## DTD2, D-aminoacyl-tRNA deacylase 2 in Homo sapiens

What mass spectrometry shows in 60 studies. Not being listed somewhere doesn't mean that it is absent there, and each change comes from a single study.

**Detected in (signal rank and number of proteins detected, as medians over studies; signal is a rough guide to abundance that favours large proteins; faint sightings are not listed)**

- liver metastasis [rank 2700 of 7000 (1 study)]
- H1792 cells [rank 1900 of 2900 (1 study)]
- stratum corneum [rank 2200 of 3500 (1 study)]
- subcutaneous adipose tissue [rank 2600 of 4800 (2 studies, 1800 to 3400)]
- Huh7 cells [rank 3700 of 9000 (4 studies, 3400 to 4700)]
- U2OS cells [rank 3400 of 7700 (2 studies, 1200 to 5700)]
- LNCaP cells [rank 4000 of 8800 (1 study)]
- Ramos cells [rank 3700 of 6800 (1 study)]
- peripheral blood mononuclear cells [rank 4000 of 6600 (1 study)]
- A549 cells (Homo sapiens with Influenza B virus) [rank 3600 of 5300 (1 study)]
- dermal fibroblasts [rank 4200 of 7100 (2 studies, 3000 to 5300)]
- Merkel cell carcinoma xenograft tumor (Homo sapiens with Mus musculus) [rank 5200 of 11000 (1 study)]
- Jurkat cells [rank 4500 of 7600 (2 studies, 4200 to 4700)]
- DU145 cells [rank 4000 of 6000 (1 study)]
- NB1 cells [rank 4700 of 8300 (2 studies, 2800 to 6600)]
- MCF7 cells [rank 4700 of 7800 (5 studies, 3000 to 5300)]
- GSC456 glioblastoma stem cells [rank 4500 of 7000 (1 study)]
- cerebral organoids [rank 4400 of 6800 (2 studies, 3800 to 5100)]
- HepG2 cells [rank 4700 of 7700 (3 studies, 4300 to 5000)]
- germinal vesicle oocytes [rank 4200 of 6000 (1 study)]
- medulloblastoma [rank 4800 of 7200 (1 study)]
- HEK293T cells [rank 5600 of 9100 (2 studies, 5100 to 6100)]
- iPSC-derived dopaminergic neurons [rank 5600 of 8800 (1 study)]
- induced neurons [rank 5500 of 8000 (2 studies, 4200 to 6700)]
- iPSC-derived cardiomyocytes [rank 6500 of 11000 (1 study)]
- PC-3 cells [rank 5700 of 8300 (2 studies, 5200 to 6100)]
- embryonic stem cells [rank 6200 of 9000 (1 study)]
- embryoid bodies [rank 6200 of 9000 (1 study)]

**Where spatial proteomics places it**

- cytosol [SGBS adipocytes, SGBS preadipocytes]

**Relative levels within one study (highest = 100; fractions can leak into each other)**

- MCF7 cells 100, LCC2 cells 90, SK-BR-3 cells 54, HCC1954 cells 48, down to HCC1569 cells 33
- MCF7 cells 100, HCC1419 cells 90, T47D cells 68, HCC38 cells 62, down to SUM149PT cells 45
- NALM-16 cells 100, MN-60 cells 93, 697 cells 80, HAL-01 cells 70, down to COG-LL-332h cells 41
- Huh7 cells 100, HepG2 cells 56, Hep3B cells 31, SNU-182 cells 29, down to SNU-387 cells 4
- Huh7 cells 100, HepG2 cells 55, Hep3B cells 31, SNU-182 cells 29, down to PH5CM-LTb1 cells 1

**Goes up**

- human ASC/TERT1 adipose-derived mesenchymal stem cells carrying an empty vector; osteogenic induction for 14 days vs growth medium (day 0), mock control cells: 5.6x (n=3)
- human hiPSC-derived Ngn2-induced neurons vs human hiPSCs; Ngn2-induced neurons (18 days) vs hiPSCs: 2.7x (n=2)
- H9 human embryonic stem cells differentiating into induced neurons by NGN2 induction; day 4 vs day 0 of neuronal differentiation: 1.4x (n=2)
- H9 human embryonic stem cells differentiating into induced neurons by NGN2 induction; day 6 vs day 0 of neuronal differentiation: 1.5x (n=2)
- H9 human embryonic stem cells differentiating into induced neurons by NGN2 induction; day 8 vs day 0 of neuronal differentiation: 1.7x (n=2)
- H9 human embryonic stem cells differentiating into induced neurons by NGN2 induction; day 10 vs day 0 of neuronal differentiation: 1.8x (n=2)
- H9 human embryonic stem cells differentiating into induced neurons by NGN2 induction; day 12 vs day 0 of neuronal differentiation: 1.8x (n=2)
- human induced pluripotent stem cells differentiated into keratinocytes in culture; passage 0 vs day 17 of differentiation: 1.9x (n=5)
- human JMSU1 bladder cancer cells; erdafitinib-resistant vs parental: 1.9x (n=3)
- human LNCaP prostate cancer cells vs human RWPE-1 benign prostate epithelial cells; LNCaP prostate cancer cells vs benign RWPE-1 cells, both in MEM: 3.7x (n=3)
- human LUHMES cells differentiated towards neurons in culture; day 15 of differentiation vs day 0, wild type: 2.4x (n=3)
- human MCF7 breast cancer cells; long-term estrogen-deprived (LTED) cells in their own estrogen-free medium vs parental cells in normal medium: 1.5x (n=3)
- human MCF7 breast cancer cells; tamoxifen-resistant (TAMR) cells with 4-hydroxytamoxifen vs parental cells in normal medium: 1.5x (n=3)
- human MCF7 breast cancer cells; long-term estrogen deprivation vs parental regular medium: 1.6x (n=3)
- human OCI-Ly18 diffuse large B cell lymphoma cells; DOT1L inhibitor plus EZH2 inhibitor vs DMSO: 1.7x (n=4)
- human PANC-1 pancreatic cancer cells; RMC-7977 (168 h) vs DMSO: 1.7x (n=3)
- human PC3 prostate cancer cells vs human RWPE-1 benign prostate epithelial cells; PC3 prostate cancer cells vs benign RWPE-1 cells, both in MEM: 2.8x (n=3)
- human ReNcell neural stem cells differentiated into neurons; day 3 vs day 0 of neuronal induction, 2D culture: 1.5x (n=2)
- human ReNcell neural stem cells differentiated into neurons; day 8 vs day 0 of neuronal induction, 2D culture: 2x (n=2)
- human ReNcell neural stem cells differentiated into neurons; day 18 vs day 0 of neuronal induction, 2D culture: 2x (n=2)
- human SH-SY5Y neuroblastoma cells; FT671 vs DMSO, undifferentiated: 2.8x (n=3)
- human SU-DHL-6 diffuse large B cell lymphoma cells; EZH2 inhibitor vs DMSO: 1.6x (n=4)
- human SW620 colorectal adenocarcinoma cells vs human SW480 colorectal adenocarcinoma cells; SW620 vs SW480 cells: 1.3x (n=3)
- human THP-1 leukemia cells; ERAP1 inhibitor compound 3 (10 µM, 6 days) vs DMSO control: 1.7x (n=3)

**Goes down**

- human HEK293T cells; chronic heat stress 39 °C for 1 day vs 37 °C, wild type: 1.6x (n=3)
- human HEK293T cells; chronic heat stress 39 °C for 4 days vs 37 °C, wild type: 2.2x (n=3)
- human HEK293T cells; chronic heat stress 39 °C for 4 days vs 37 °C, Hsp90α knockout: 2x (n=3)
- human HEK293T cells; chronic heat stress 39 °C for 1 day vs 37 °C, Hsp90β knockout: 1.5x (n=3)
- human HEK293T cells; chronic heat stress 39 °C for 4 days vs 37 °C, Hsp90β knockout: 2.6x (n=3)
- CD34-positive hematopoietic stem cells from mobilized peripheral blood of healthy donors, expanded in vitro; 14 days on 2D polystyrene vs day 0: 2.8x (n=4)
- CD34-positive hematopoietic stem cells from mobilized peripheral blood of healthy donors, expanded in vitro; 14 days on 3D PDMS scaffolds vs day 0: 2.2x (n=4)
- human iPSC-derived (KOLF2.1J) neurons differentiated for 21 days; HSV-1 (MOI 1, 5 days) vs mock infection: 1.7x (n=3)

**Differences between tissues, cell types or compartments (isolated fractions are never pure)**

- Homo sapiens; primary adipocytes vs stromal vascular fraction: 2.2x lower (n=7)
- Homo sapiens CD4+ T cells; membrane/organelle fraction vs cytosol, resting cells: 1.5x lower (n=3)
- Homo sapiens; HepG2 cells vs PH5CH hepatocytes: 7.4x higher (n=3)